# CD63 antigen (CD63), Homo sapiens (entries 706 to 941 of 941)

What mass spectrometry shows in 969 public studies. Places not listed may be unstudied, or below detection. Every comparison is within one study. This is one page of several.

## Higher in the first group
  human A549 lung carcinoma cells | cisplatin vs dimethylformamide vehicle | 1.7x (n=5)
  human A673 Ewing sarcoma cells | 3D culture vs 2D adherent culture, control shGFP cells | 1.8x (n=3)
  human A673 Ewing sarcoma cells with doxycycline-inducible EWSR1-FLI1 shRNA | doxycycline-induced EWSR1-FLI1 knockdown vs untreated | 2.2x (n=3)
  ascending colon biopsies from pediatric patients | ulcerative colitis affected area vs control | 2x (n=30)
  primary human brain astrocytes cultured from healthy cortical tissue | SARS-CoV-2 infection vs mock | 1.7x (n=3)
  primary human brain astrocytes cultured from healthy cortical tissue | HIV-1 and SARS-CoV-2 co-infection vs mock | 2.5x (n=3)
  primary B cells isolated from human peripheral blood and cultured | EBV infection (4 days) vs uninfected | 3x (n=3)
  primary B cells isolated from human peripheral blood and cultured | EBV infection (7 days) vs uninfected | 3x (n=3)
  primary B cells isolated from human peripheral blood and cultured | EBV infection (14 days) vs uninfected | 3.2x (n=3)
  primary B cells isolated from human peripheral blood and cultured | EBV infection (28 days) vs uninfected | 4.5x (n=3)
  human BT-549 breast cancer cells vs human MCF-10A breast epithelial cells | BT-549 triple-negative breast cancer cells vs non-tumorigenic MCF-10A cells | 2.5x (n=9)
  chronically stimulated human primary CD8+ T cells expanded in culture | TWS119 (7 µmol/L) vs DMSO | 1.7x (n=3)
  primary human coronary artery endothelial cells cultured for 7 days | 1% O2 vs 20% O2 for 7 days | 5.9x (n=5)
  cultured human cells (FamC set) | Torin plus ATR inhibitor vs Torin alone | 2x (n=4)
  cultured human cells (FamB set) | Torin plus ATR inhibitor vs Torin alone | 2.2x (n=4)
  cultured human cells | STM METTL3 inhibitor vs DMSO | 2.2x (n=4)
  human EW-1 Ewing sarcoma cells with doxycycline-inducible EWSR1-FLI1 shRNA | doxycycline-induced EWSR1-FLI1 knockdown vs untreated | 2.2x (n=3)
  human Hap1 cells | chloroquine vs untreated | 1.9x (n=2)
  human Hap1 cells | chloroquine vs untreated, both DDI2 knockout | 2.4x (n=2)
  human HCC827 lung adenocarcinoma cells | gefitinib-resistant HCC827/GR vs parental HCC827 | 3x (n=3)
  human HCT116 colorectal cancer cells | BRG1 knockout after 8 months vs early time point | 1.3x (n=2)
  human HEK293 cells | alternative oxidase expression vs none, in COX6B1 knockout cells | 2.1x (n=3, technical repeats)
  human HEK293 cells | COX6B1 knockout vs wild type | 1.7x (n=3)
  human HEK293 cells | AOX expression in COX6B1 knockout vs COX6B1 knockout | 1.8x (n=3)
  human HEK293 cells | ATP5F1B knockout vs wild type | 1.8x (n=3)
  human HEK293 wild-type cells | hypoxia (1% O2, 1 week) vs normoxia (21% O2) | 1.6x (n=3)
  human HEK293T cells | chronic heat stress 39 °C for 4 days vs 37 °C, wild type | 1.9x (n=3)
  human HEK293T cells | chronic heat stress 39 °C for 4 days vs 37 °C, Hsp90α knockout | 1.6x (n=3)
  human HEK293T cells | chronic heat stress 39 °C for 4 days vs 37 °C, Hsp90β knockout | 1.6x (n=3)
  human HEK293T cells | MG132 vs DMSO in complete medium | 2.1x (n=4)
  human HEK293T cells | MG132 vs DMSO in cysteine-free medium | 2.8x (n=4)
  CD34-positive hematopoietic stem cells from mobilized peripheral blood of healthy donors, expanded in vitro | 14 days on 2D polystyrene vs day 0 | 2.9x (n=4)
  CD34-positive hematopoietic stem cells from mobilized peripheral blood of healthy donors, expanded in vitro | 14 days on 3D PDMS scaffolds vs day 0 | 3.2x (n=4)
  human HFFF-TERT fibroblasts | MG132 (from 2 h after infection) vs no MG132, in vaccinia virus infection at 12 h | 1.4x (n=3)
  human HL-60 acute myeloid leukemia cells | venetoclax-azacitidine resistant subline vs parental | 1.9x (n=4)
  human HMC3 microglial cells | Torin2 (24 h) vs DMSO | 1.7x (n=3)
  human HT-1080 fibrosarcoma cells | miR-940 overexpression vs control pre-miR transfection | 1.8x (n=4)
  human HT-1080 fibrosarcoma cells | RSL3 vs vehicle (DMSO) | 1.4x (n=3)
  human Huh7 cells | 10 µM DUBTAC A1 (48 h) vs DMSO | 1.6x (n=3)
  NP-40-insoluble fraction of human IMR90 lung fibroblasts | replicative senescent vs proliferative, both ATP-supplemented | 1.5x (n=4)
  NP-40-soluble fraction of human IMR90 lung fibroblasts | replicative senescent vs proliferative, both ATP-supplemented | 1.5x (n=4)
  induced hepatocytes differentiated from human iPSCs in culture vs human induced pluripotent stem cells | induced hepatocytes vs iPSCs, both control | 1.6x (n=5)
  human hiPSC-derived Ngn2-induced neurons vs human hiPSCs | Ngn2-induced neurons (18 days) vs hiPSCs | 2.5x (n=2)
  H9 human embryonic stem cells differentiating into induced neurons by NGN2 induction | day 1 vs day 0 of neuronal differentiation | 1.9x (n=2)
  H9 human embryonic stem cells differentiating into induced neurons by NGN2 induction | day 2 vs day 0 of neuronal differentiation | 1.8x (n=2)
  human iPSC-derived cells carrying doxycycline-inducible NGN2, cultured feeder-free | day 7 of neuronal induction vs undifferentiated iPSCs | 4.4x (n=3)
  human iPSC-derived cells carrying doxycycline-inducible NGN2, cultured feeder-free | day 14 of neuronal induction vs undifferentiated iPSCs | 7.8x (n=3)
  human iPSC-derived endothelial cells vs human induced pluripotent stem cells | iPSC-derived endothelial cells (day 21) vs undifferentiated iPSCs | 2.2x (n=3)
  human induced pluripotent stem cells differentiated into keratinocytes in culture | day 17 of differentiation vs day 0 | 2.2x (n=5)
  human NGN3-inducible iPSC-derived neurons (NGN3m line) differentiated in culture | day 3 vs day 0 of doxycycline-induced NGN3 differentiation | 3.4x (n=3)
  human NGN3-inducible iPSC-derived neurons (NGN3m line) differentiated in culture | day 5 vs day 0 of doxycycline-induced NGN3 differentiation | 3.2x (n=3)
  human iPSC-derived (KOLF2.1J) neurons differentiated for 21 days | H1N1 (MOI 5, 48 h) vs mock infection | 1.6x (n=3)
  human Ff-I01 iPSCs differentiated into hepatocyte-like cells in 2D culture | day 4 of differentiation vs day 0 iPSCs | 2.2x (n=2)
  human Ff-I01 iPSCs differentiated into hepatocyte-like cells in 2D culture | day 7 of differentiation vs day 0 iPSCs | 2.9x (n=3)
  human Ff-I01 iPSCs differentiated into hepatocyte-like cells in 2D culture | day 9 of differentiation vs day 0 iPSCs | 3.4x (n=3)
  human Ff-I01 iPSCs differentiated into hepatocyte-like cells in 2D culture | day 11 of differentiation vs day 0 iPSCs | 4.8x (n=3); this study has 3 more such comparisons
  human K029A melanoma cells | pitavastatin (24 h) vs DMSO, in BRAF-inhibitor resistant cells | 1.4x (n=3)
  chronically BRAF-inhibitor adapted human K029A melanoma cells | pitavastatin (24 h) vs DMSO, in LacZ-expressing cells | 1.4x (n=3)
  human K562 cells with SNORD127 gene inactivated | PMA vs untreated, in SNORD127-inactivated cells | 1.5x (n=3)
  human K562 cells with SNORD98 gene inactivated | PMA vs untreated, in SNORD98-inactivated cells | 2.1x (n=4)
  human K562 cells with SNORD91A gene inactivated | PMA vs untreated, in SNORD91A-inactivated cells | 1.7x (n=4)
  lysosomes isolated by Lyso-IP from human K562 CRISPRi cells (total lysosomal extract) | MYLIP knockdown vs non-targeting control | 2x (n=3)
  liver tissue of hepatocellular carcinoma patients | hepatocellular carcinoma tumor vs matched adjacent non-tumor tissue | 2.1x (n=8)
  RIPA-soluble protein fraction of human liver tissue | severe alcohol-related hepatitis vs healthy liver | 4.8x (n=11)
  human LNCaP cells grown in charcoal-stripped serum medium | 10 nM R1881 vs ethanol vehicle | 2.8x (n=3)
  human macrophages cultured on type I collagen | M2a vs M1 polarization, both in 2D culture | 2.7x (n=2)
  human MCF-7 breast cancer cells | FGF2 (24 h) vs control | quantified only in FGF2 24 h (n=3)
  human MCF-7 breast cancer cells | FGF4 (24 h) vs control | quantified only in FGF4 24 h (n=3)
  human MCF7 breast cancer cells | long-term estrogen-deprived (LTED) vs parental, both serum-starved and unstimulated | 2x (n=3)
  human MCF7 breast cancer cells | tamoxifen-resistant (TAMR) vs parental, both serum-starved and unstimulated | 1.7x (n=3)
  human MCF7 breast cancer cells | long-term estrogen-deprived (LTED) cells in their own estrogen-free medium vs parental cells in normal medium | 1.6x (n=3)
  human MCF7 breast cancer cells | long-term estrogen deprivation vs parental regular medium | 2.1x (n=3)
  human MDA-MB-231 breast cancer cells | PLXNB2 siRNA knockdown vs control siRNA, both as clusters | 1.6x (n=3)
  human MDA-MB-231 breast cancer cells | palbociclib (7 days) vs DMSO, in serum-containing medium | 2.6x (n=2)
  human MDA-MB-231 breast cancer cells | palbociclib (7 days) vs DMSO, serum-free medium for the last 24 h | 2.3x (n=3)
  human MDA-MB-231 breast cancer cells | WEHI-092 (6 h) vs DMSO | 1.6x (n=5)
  human MDA-MB-231 triple-negative breast cancer cells | radioresistant vs parental (radiosensitive) | 1.7x (n=3)
  human MHH-ES-1 Ewing sarcoma cells with doxycycline-inducible EWSR1-FLI1 shRNA | doxycycline-induced EWSR1-FLI1 knockdown vs untreated | 2.3x (n=3)
  human MIA PaCa-2 pancreatic cancer cells | JPH203 plus MK-2206 vs JPH203 alone | 1.5x (n=3)
  mitochondria isolated from COX4I1-knockout human MOLM-13 leukemia cells | wild-type COX4I1 cDNA vs empty vector | 1.5x (n=3)
  surface proteins of human monocyte-derived macrophages differentiated in culture from CD14+ blood monocytes | interferon gamma (M1 polarisation) vs M-CSF-only control | 2.4x (n=2)
  human MUTZ-3-derived dendritic-like cells | POEA (24 h) vs water | 2x (n=3)
  human PANC-1 pancreatic cancer cells | RMC-7977 (24 h) vs DMSO | 2.3x (n=3)
  human PANC-1 pancreatic cancer cells | RMC-7977 (168 h) vs DMSO | 4.1x (n=3)
  pancreatic cells differentiated in vitro from human embryonic stem cell line HUES8 | day 59 duct-like organoids vs day 13 pancreatic progenitors | 3.3x (n=3)
  human PaTu-8902 pancreatic cancer cells | 500 nM brequinar (7 days) vs DMSO | 1.5x (n=3)
  human PaTu-8902 pancreatic cancer cells | 5 uM brequinar (7 days) vs DMSO | 1.6x (n=3)
  human PC3 prostate cancer cells vs human RWPE-1 benign prostate epithelial cells | PC3 prostate cancer cells vs benign RWPE-1 cells, both in MEM | 3.1x (n=3)
  laser-microdissected cells from formalin-fixed prostate tissue of a patient with signet ring cell carcinoma | signet ring carcinoma cells vs non-cancerous epithelial cells | 4.5x (n=3)
  human RD-ES Ewing sarcoma cells with doxycycline-inducible EWSR1-FLI1 shRNA | doxycycline-induced EWSR1-FLI1 knockdown vs untreated | 2.2x (n=3)
  human RKO colon carcinoma cells | vemurafenib-resistant vs vemurafenib-sensitive parental cells | 2.3x (n=7)
  human SEM B-cell acute lymphoblastic leukemia cells carrying an auxin-inducible degron on CTCF | CTCF degradation by IAA (24 h) vs untreated | 1.3x (n=3)
  human SEM B-cell acute lymphoblastic leukemia cells carrying an auxin-inducible degron on CTCF | CTCF degradation by IAA (48 h) vs untreated | 1.6x (n=3)
  in vitro differentiated human SGBS adipocytes | 10 µM TBBPA vs DMSO (8 days) | 1.8x (n=4)
  human SH-SY5Y neuroblastoma cells | differentiated vs undifferentiated, wild type | 21x (n=3)
  human SH-SY5Y neuroblastoma cells | FT671 vs DMSO, undifferentiated | 2x (n=3)
  human SH-SY5Y neuroblastoma cells | retinoic acid in 10% FBS for 6 days vs undifferentiated | 2.1x (n=3)
  human SH-SY5Y neuroblastoma cells | retinoic acid then retinoic acid plus TPA in 10% FBS for 6 days vs undifferentiated | 2.8x (n=3)
  human SH-SY5Y neuroblastoma cells | differentiation for 10 days vs undifferentiated, wild type | 1.7x (n=3)
  human SKBR3 cells | 10-fold excess cysteine vs complete medium (24 h) | 2.8x (n=3)
  full-thickness skin biopsies from leg wounds of healthy older adults | 2 days after wounding vs 1 day after wounding | 1.7x (n=14)
  sonicate fluid from arthroplasty components removed at revision surgery from people | periprosthetic joint infection vs non-infectious arthroplasty failure | 1.9x (n=24)
  human SW620 colorectal adenocarcinoma cells vs human SW480 colorectal adenocarcinoma cells | SW620 vs SW480 cells | 2x (n=3)
  human wild-type THP-1 cells | PMA (24 h) vs untreated | 1.6x (n=4)
  human U251 glioblastoma cells under continuous temozolomide treatment | temozolomide for 6 days vs untreated | 1.9x (n=5)
  human U251 glioblastoma cells under continuous temozolomide treatment | temozolomide for 10 days vs untreated | 1.8x (n=5)
  human umbilical vein endothelial cells (HUVEC) cultured under flow or static conditions | laminar shear stress vs static | 1.9x (n=4)
  human VCaP prostate cancer cells after 2 days in hormone-deprived medium | 1 nM R1881 for 14 h vs DMSO | 1.6x (n=3)
  human VCaP prostate cancer cells after 2 days in hormone-deprived medium | 1 nM R1881 for 28 h vs DMSO | 1.8x (n=3)
  tissue-engineered human veins | reconditioning with whole blood vs decellularized | 3x (n=15)
  human WERI-RB1 retinoblastoma cells | etoposide-resistant WERI-ETOR vs parental WERI-RB1 | 2.8x (n=5)

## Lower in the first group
  human A549-ACE2 cells | SARS-CoV-2 infection (24 h) vs uninfected | 1.4x (n=2)
  aortic valve tissue from human patients | severe calcific aortic stenosis vs non-stenotic controls | 2.2x (n=9)
  differentiated polarized monolayers of human ARPE-19 cells | LPS (24 h) vs untreated | 1.6x (n=3)
  brain organoids derived from human induced pluripotent stem cells | prototypic OROV BeAn infection vs mock | 3.7x (n=3)
  brain organoids derived from human induced pluripotent stem cells | novel reassortant OROV infection vs mock | 3.6x (n=3)
  human Calu-3 cells | SARS-CoV-2 infection (24 h) vs mock | 1.8x (n=3)
  human Calu-3 lung adenocarcinoma cells | ancestral SARS-CoV-2 (3 days) vs UV-inactivated ancestral virus | 1.4x (n=3)
  human Calu-3 lung adenocarcinoma cells | ancestral SARS-CoV-2 (3 days) vs not infected | 1.4x (n=3)
  human Calu-3 lung adenocarcinoma cells | alpha variant SARS-CoV-2 (3 days) vs not infected | 1.5x (n=3)
  human Calu-3 lung adenocarcinoma cells | ancestral SARS-CoV-2 (7 days) vs UV-inactivated ancestral virus | 1.3x (n=3)
  human Calu-3 lung adenocarcinoma cells | alpha variant SARS-CoV-2 (7 days) vs not infected | 1.4x (n=3)
  brain microvessels isolated from post-mortem human cortex | development group (neonates and infants) vs children and adults | 2.1x (n=10)
  human DLD-1 colorectal cancer cells | WEHI-092 (10 µM, 6 h) vs DMSO | 1.7x (n=5)
  human DLD-1 colorectal adenocarcinoma cells | WEHI-092 (6 h) vs DMSO | 1.7x (n=5)
  left ventricular myocardium of adult women | non-peripartum cardiomyopathy vs healthy donors | 1.4x (n=4)
  human HEK293 cells | BI03058451 (1 µM, 24 h) vs DMSO | 1.7x (n=3)
  human HEK293 cells | cycloheximide (100 µg/ml, 24 h) vs DMSO | 1.6x (n=3)
  human HEK293 cells | CC-885 (1 µM, 24 h) vs DMSO | 1.6x (n=3)
  extracellular vesicles from human HEK-293T cells | TSPAN2 overexpression vs CD63 overexpression | 270x (n=3)
  extracellular vesicles from human HEK-293T cells | TSPAN3 overexpression vs CD63 overexpression | 47x (n=3)
  mitochondria isolated from human HEK293T cells | CRISTA (SMIM26) knockout vs scramble control | 2.9x (n=4)
  human HEK293T cells | NDUFB3 knockout vs wild type | 1.5x (n=3)
  human HEK293T cells | TIMMDC1 knockout vs wild type | 2x (n=3)
  immature hepatocytes (day 16 of differentiation) derived from human embryonic stem cells | HNF4A DNA-binding domain deletion vs wild type, at day 16 | 2.4x (n=4)
  human HMC3 microglial cells | narciclasine (24 h) vs DMSO | 1.6x (n=3)
  H9 human embryonic stem cells differentiating into induced neurons by NGN2 induction | day 8 vs day 0 of neuronal differentiation | 1.4x (n=2)
  human induced pluripotent stem cells 201B7 vs human dermal fibroblasts HDF1388 in culture | iPSC 201B7 vs parental dermal fibroblasts | 9.3x (n=3)
  human induced pluripotent stem cells differentiated into keratinocytes in culture | passage 0 vs day 17 of differentiation | 3.2x (n=5)
  human JeKo-1 mantle cell lymphoma cells with CRISPR activation | CTL019 CAR-T cells (3 days) vs no CAR-T cells, non-targeting control | 2x (n=3)
  human K029A melanoma cells | chronic BRAF-inhibitor resistant vs parental, both DMSO-treated | 3.8x (n=3)
  lysosomes isolated by Lyso-IP from human K562 CRISPRi cells (total lysosomal extract) | ATP6V1E1 knockdown vs non-targeting control | 1.5x (n=3)
  immortalized human KM155C25 skeletal muscle satellite cells | differentiation day 3 (72 h) vs proliferating myoblasts (day -1) | 1.4x (n=3)
  immortalized human KM155C25 skeletal muscle satellite cells | differentiation day 4 (96 h) vs proliferating myoblasts (day -1) | 1.7x (n=3)
  RNA-crosslinked protein interphase (OOPS) from human KU812 cells | RUNX1 depletion vs control | 1.4x (n=3)
  fresh-frozen tumour tissue from patients with liver or bile duct cancers | hepatocellular carcinoma vs intrahepatic cholangiocarcinoma on normal liver | 5.8x (n=6)
  human LM3 hepatocellular carcinoma cells | MALAT1 knockdown vs negative control | quantified only in control (n=3)
  human LNCaP prostate cancer cells vs human RWPE-1 benign prostate epithelial cells | LNCaP prostate cancer cells vs benign RWPE-1 cells, both in MEM | 2.1x (n=3)
  early-stage non-small cell lung cancer tumours | squamous cell carcinoma vs adenocarcinoma | 1.5x (n=32)
  early-stage non-small cell lung cancer tumours | large cell carcinoma vs adenocarcinoma | 1.3x (n=22)
  early-stage non-small cell lung cancer tumours | large cell neuroendocrine carcinoma vs adenocarcinoma | 1.6x (n=10)
  human MDA-MB-231 breast cancer cells | Melbourne Medium vs conventional DMEM, both in 2D culture | 3.4x (n=4)
  human MM.1S multiple myeloma cells | pomalidomide (24 h) vs DMSO | 1.6x (n=2)
  human MM.1S multiple myeloma cells | palbociclib (24 h) vs DMSO | 1.5x (n=2)
  human MM.1S multiple myeloma cells | YKL-06-102 (24 h) vs DMSO | 1.5x (n=2)
  extracellular vesicles secreted by human MOLM-14 acute myeloid leukemia cells | 100 nM crenolanib vs DMSO control | 2.4x (n=3)
  extracellular vesicles secreted by human MOLM-14 acute myeloid leukemia cells | 10 nM crenolanib plus 50 nM HPI-1 vs DMSO control | 2.2x (n=3)
  in vitro polarized macrophages derived from blood monocytes of healthy donors | M1 polarization (LPS + IFN-gamma) vs M2 polarization (IL-4 + IL-13) | 2x (n=3)
  primary human myotubes differentiated in culture from skeletal muscle myoblasts in serum-free medium | IGF1 supplementation vs none, day 10 of differentiation | 1.5x (n=4)
  human NCI-H510 small cell lung cancer cells with doxycycline-inducible ONECUT2 | ONECUT2 induction with doxycycline vs uninduced | 2.2x (n=4)
  human POE Ewing sarcoma cells with doxycycline-inducible EWSR1-FLI1 shRNA | doxycycline-induced EWSR1-FLI1 knockdown vs untreated | 1.8x (n=3)
  human RD embryonal rhabdomyosarcoma cells | STAU1 knockdown vs control | 1.7x (n=3)
  human induced pluripotent stem cell-derived retinal pigment epithelium monolayers | 12 h after enzymatic dissociation vs undissociated monolayer | 1.3x (n=3)
  human induced pluripotent stem cell-derived retinal pigment epithelium monolayers | 48 h after enzymatic dissociation vs undissociated monolayer | 1.9x (n=3)
  human RWPE-1 benign prostate epithelial cells | KSFM vs MEM culture medium in RWPE-1 cells | 1.8x (n=3)
  sputum of adults and adolescents | primary ciliary dyskinesia vs cystic fibrosis before therapy | 1.5x (n=29)
  human pluripotent stem cells differentiating into cerebral organoids | 4 days vs 0 min of differentiation | 3x (n=4)
  human U-2 OS osteosarcoma cells | CPSF6 knockdown vs non-silencing control, both at 37 °C | 1.6x (n=4)
  human U-2 OS osteosarcoma cells | CPSF6 knockdown vs non-silencing control, both at 39 °C | 2x (n=4)
  human U-2 OS osteosarcoma cells | 32 °C vs 37 °C in non-silencing control cells | 1.5x (n=4)

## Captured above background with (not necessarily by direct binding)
  anti-FLAG pull-downs from human AC16 cardiomyocytes | FLAG-PLIN5 pull-down vs FLAG-β-Gal pull-down | quantified only in PLIN5 wt IP (n=3)
  anti-FLAG pull-downs from human AC16 cardiomyocytes | FLAG-PLIN5(Δ461-463) pull-down vs FLAG-β-Gal pull-down | quantified only in PLIN5 Δ461-463 IP (n=3)
  extracellular vesicles from primary human dermal fibroblasts cultured in serum-free medium vs conditioned medium of primary human dermal fibroblasts cultured in serum-free medium | extracellular vesicles vs conditioned medium | quantified only in DF vesicles (n=3)
  neutravidin pull-downs of clicked probe-labeled proteins from human epithelial cancer cells | x-alk-IAA probe with UV vs DMSO vehicle | 4.1x (n=4)
  neutravidin pull-downs of clicked probe-labeled proteins from human epithelial cancer cells | x-alk-IAA probe with UV vs without UV | 2.9x (n=4)
  anti-HA pull-downs from human glioblastoma cells | CD47 pull-down vs control vector | quantified only in CD47 full length (n=3)
  probe-labelling pull-downs from human HEK293 MSR cells | 10 uM Rabazi probe vs 10 uM rabeprazole without azide | 3.2x (n=3)
  lysosome immunoprecipitations from human 293T cells expressing tagged TMEM192 | TMEM192-3xHA vs TMEM192-2xFLAG IP, in parental cells | 140x (n=4)
  lysosome immunoprecipitations from human 293T cells expressing tagged TMEM192 | TMEM192-3xHA vs TMEM192-2xFLAG IP, in TECPR2 mutant cells | 130x (n=4)
  cell surface of human 293T cells | biotinylated glycoproteins vs non-biotinylated background, parental cells | 42x (n=4)
  probe-labelled, click-enriched proteins from human HEK293T cells overexpressing ZDHHC15 | ZDHHC15(Y184G) vs wild-type ZDHHC15, both labelled with 20-cPr probe | 2.4x (n=4)
  probe-labelled, click-enriched proteins from human HEK293T cells overexpressing ZDHHC20 | ZDHHC20(Y181G) vs wild-type ZDHHC20, both labelled with 18-Bz probe | 3x (n=4)
  NeutrAvidin pull-downs of clicked lipid-probe-labelled proteins from human HEK293T cells | YnPal probe vs palmitic acid control | quantified only in YnPal wild type (n=2)
  acyl-biotin exchange pull-downs from human HEK293T cells | with hydroxylamine vs without hydroxylamine | 4.5x (n=2)
  click chemistry streptavidin pull-downs (hydroxylamine eluted) from human HEK293T cells | alk-16 labelling vs DMSO, both hydroxylamine eluted | quantified only in alk-16 (n=3)
  anti-GFP pull-downs from human MCF-7 cells overexpressing GFP-tagged proteins vs anti-GFP pull-downs from human MCF-7 cells overexpressing GFP | GFP-TSPN6 pull-down vs GFP alone | quantified only in GFP-TSPN6 (n=4)
  streptavidin pull-downs of newly synthesized extracellular matrix proteins from human NCI-H358 lung carcinoma cells grown in decellularized rat lung scaffolds | Ac4GalNAz-labelled pull-down vs vehicle (DMSO) pull-down | quantified only in scaffold Ac4GalNAz (n=3)
  streptavidin pull-downs of newly synthesized extracellular matrix proteins from human NCI-H358 lung carcinoma cell tumoroids | Ac4GalNAz-labelled pull-down vs vehicle (DMSO) pull-down | quantified only in tumoroid Ac4GalNAz (n=4)
  streptavidin pull-downs from human cells with doxycycline-induced NRAS Q61R expression after 14 days of senescence induction | 673A-Ald probe pull-down vs DMSO no-probe control | 16x (n=4)
  streptavidin pull-downs from human cells with doxycycline-induced NRAS Q61R expression after 14 days of senescence induction | 673A-MA probe pull-down vs DMSO no-probe control | 20x (n=4)
  probe-labelled, click-enriched proteins from human PANC-1 cells overexpressing ZDHHC15 | ZDHHC15(Y184G) vs wild-type ZDHHC15, both labelled with 20-cPr probe | 3.9x (n=4)
  probe-labelled, click-enriched proteins from human PANC-1 cells overexpressing ZDHHC20 | ZDHHC20(Y181G) vs wild-type ZDHHC20, both labelled with 18-Bz probe | 6.3x (n=4)
  primary high-grade serous ovarian cancer cells derived from patient ascites and cultured ex vivo | 3D spheres enriched for cancer stem cells vs adherent 2D culture | 2.6x (n=10)
  anti-HA pull-downs from human renal proximal tubule epithelial cells with CLCN5 deleted | HA-tagged wild-type ClC-5 pull-down vs control pull-down | 2.4x (n=3)
  streptavidin pull-downs of biotinylated proteins from human umbilical vein endothelial cells (HUVEC) | Rab3b-APEX2 pull-down vs NES-APEX2 pull-down | quantified only in Rab3b-APEX2 (n=3)

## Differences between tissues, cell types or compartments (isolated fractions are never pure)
  Homo sapiens | embryonal carcinoma cells vs foreskin fibroblasts | 10x lower (n=3)
  Homo sapiens A549 cells | late vs early endosomes, infected without amphotericin B | 10x higher (n=3)
  Homo sapiens extracellular vesicles | adipocyte-fraction EVs vs stromal vascular fraction EVs | 6.1x lower (n=11)
  extracellular vesicles isolated by density gradient from postmortem brain tissue of individuals with Alzheimer's disease | density fraction 8 vs fraction 1 | 3.4x higher (n=5)
  Homo sapiens cardiac progenitor cells extracellular vesicles | P2 subpopulation vs unfractionated bulk sEVs | 2.1x higher (n=4)
  small extracellular vesicles from human cardiac progenitor cell cultures, SEC-separated | P1 vs P2 subpopulation | 2.6x lower (n=4)
  small extracellular vesicles from human cardiac progenitor cell cultures, SEC-separated | P3 vs P2 subpopulation | 3.3x lower (n=4)
  Homo sapiens CD4+ T cells | membrane/organelle fraction vs cytosol, resting cells | 5.2x higher (n=3)
  Homo sapiens | cultured fibroblasts vs cultured keratinocytes | 4.2x higher (n=5)
  conditioned medium of human DiFi colorectal cancer cells | supermeres vs extracellular vesicle pellet, 2D culture | quantified only in EV pellet 2D (n=3)
  conditioned medium of human DiFi colorectal cancer cells grown in a 3D hollow-fiber bioreactor | heavy EVs vs small EVs | 3.3x higher (n=4)
  Homo sapiens | embryonic stem cells vs foreskin fibroblasts | quantified only in Fibroblasts (n=3)
  Homo sapiens | fibroblasts vs embryonic stem cells | 3.4x higher (n=3)
  Homo sapiens | fibroblasts vs iPSCs | 10x higher (n=3)
  Homo sapiens | foreskin fibroblasts vs H9 embryonic stem cells | 4.4x higher (n=3)
  Homo sapiens | foreskin fibroblasts vs HS980 embryonic stem cells | 4.2x higher (n=3)
  Homo sapiens foreskin fibroblasts | nuclear vs cytoplasmic fraction, mock-infected | 5.4x lower (n=3)
  Homo sapiens plasma membrane | HBMEC/ciB vs hCMEC/D3 plasma membrane | 5.1x lower (n=3)
  Homo sapiens | HCT116 vs HCT15 cells, both with BSA vehicle | 1.9x lower (n=6)
  Homo sapiens HEK293F cells | nuclear fraction vs cytoplasmic fraction | quantified only in cytoplasm input (n=4)
  human HEK293T cells expressing cleavable epitope-tagged REEP5 | microsomes vs cell lysate | 2.5x higher (n=3)
  Homo sapiens | hepatic stellate cells vs hepatocytes | 19x higher (n=3)
  Homo sapiens | HepG2 cells vs PH5CH hepatocytes | 4.8x lower (n=3)
  Homo sapiens | HT-29 cells vs iPSCs | 3x higher (n=3)
  Homo sapiens | hiPS cells vs HEK293 cells, both carrying inducible KRAB-dCas9 | 1.8x higher (n=3)
  extracellular vesicles from conditioned medium of human Jurkat cells | 100,000 g pellet vs 10,000 g pellet | 2.1x higher (n=3)
  Homo sapiens | KURAMOCHI vs NIHOVCAR3 cells | 2.2x higher (n=6)
  Homo sapiens | KURAMOCHI vs CAOV3 cells | 4.1x lower (n=6)
  sorted cells of the IDH1-mutant astrocytoma-derived line LGG275 after growth factor withdrawal | CD44-negative GLAST-negative oligodendrocyte-like cells vs CD44-positive GLAST-positive astrocyte-like cells | 1.5x lower (n=3)
  Homo sapiens | liver sinusoidal endothelial cells vs hepatocytes | 3.6x higher (n=3)
  extracellular vesicles from human MDA-MB-231 breast cancer cells | MoVes vs small EVs | 2.9x lower (n=3)
  Homo sapiens | monocytes vs CD8+ T cells | quantified only in Monocytes (n=4)
  serum-free conditioned medium of human MRC5 lung fibroblasts | extracellular vesicle fraction vs soluble factor fraction | quantified only in EV fraction (n=5)
  human neural stem cells | nucleus vs cytosol | 1.6x higher (n=4)
  Homo sapiens | hSYN1::dTomato+ neurons vs SOX2::EGFP+ progenitors at day 40 | 1.4x lower (n=3)
  Homo sapiens | RKO cells vs iPSCs | 2.9x higher (n=3)
  human SW480 colorectal cancer cells | small extracellular vesicles vs cell lysate | quantified only in SW480 sEV (n=3)
  human SW620 colorectal cancer cells | small extracellular vesicles vs cell lysate | quantified only in SW620 sEV (n=3)
  Homo sapiens trophectoderm stem cells | extracellular vesicles vs whole cell lysate | 2.4x higher (n=6)
  Homo sapiens | whole adipose tissue vs stromal vascular fraction | 1.8x lower (n=7)

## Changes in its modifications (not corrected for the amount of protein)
  K162 GlyGly(K) remnant of ubiquitin and ISG15 conjugation (P08962): lipid droplets isolated from oleic acid-treated, Mycobacterium tuberculosis-infected human THP-1 macrophages | ISG15 knockdown vs control | 1.8x higher (n=3)